**PP_0288, Oxalate/formate antiporter, Pseudomonas putida**

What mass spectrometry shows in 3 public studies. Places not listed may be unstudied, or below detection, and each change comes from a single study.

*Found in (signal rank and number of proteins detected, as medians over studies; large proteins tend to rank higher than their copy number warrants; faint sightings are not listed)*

  cultured cells: #1600 of 2600 (3 studies, 1300 to 1800)

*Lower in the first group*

  isoprenol vs no isoprenol, in Pseudomonas putida KT2440 strain HGL0500 cultured in M9 glucose medium: 5.3x (n=3)
  isoprenol vs no isoprenol, in Pseudomonas putida KT2440 strain HGL0638 cultured in M9 glucose medium: 3.1x (n=3)